== DSCR3 – Down syndrome critical region protein 3 in Homo sapiens [A8MTY9] ==

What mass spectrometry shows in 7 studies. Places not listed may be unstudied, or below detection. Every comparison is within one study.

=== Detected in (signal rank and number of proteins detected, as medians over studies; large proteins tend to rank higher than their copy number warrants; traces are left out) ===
• iPSC-derived microglia | #2700 of 6500 (1 study)
• iris | #1900 of 2800 (1 study)
• brain microvascular endothelial cells | #2700 of 4400 (2 studies, 2500 to 2900)
• LM2 cells | #4500 of 7100 (1 study)

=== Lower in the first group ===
• human Ff-I01 iPSCs differentiated into hepatocyte-like cells in 2D culture; day 7 of differentiation vs day 0 iPSCs: 1.5x (n=3)

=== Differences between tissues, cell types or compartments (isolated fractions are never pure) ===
• Homo sapiens CD4+ T cells; nucleus vs cytosol, resting cells: 7.3x lower (n=3)
• Homo sapiens CD4+ T cells; membrane/organelle fraction vs cytosol, resting cells: 3.1x lower (n=3)